## Plasmodium falciparum Ribonucleoside-diphosphate reductase small chain, putative (PF3D7_1015800)

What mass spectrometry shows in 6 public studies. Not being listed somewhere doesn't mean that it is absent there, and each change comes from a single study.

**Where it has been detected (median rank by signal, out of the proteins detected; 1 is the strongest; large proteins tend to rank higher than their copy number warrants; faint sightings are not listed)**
• stage V gametocytes; no. 69 of 2300 (1 study)
• asexual blood stage (Plasmodium falciparum with Homo sapiens); no. 460 of 5900 (1 study)
• cultured cells; no. 480 of 3800 (2 studies, 450 to 510)
• cultured cells (Plasmodium falciparum with Homo sapiens); no. 670 of 2600 (1 study)
• gametocytes; no. 1900 of 4300 (1 study)

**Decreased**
• DPL deletion vs wild type, day 9, in Plasmodium falciparum IGP2 gametocytes in cultured human red blood cells: 1.6x (n=4)

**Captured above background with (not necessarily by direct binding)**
• PfSAMS-GFP-BirA pull-down vs wild-type NF54 control pull-down, in streptavidin pull-downs from schizont-stage Plasmodium falciparum NF54 parasites cultured in human erythrocytes: 2.4x (n=3)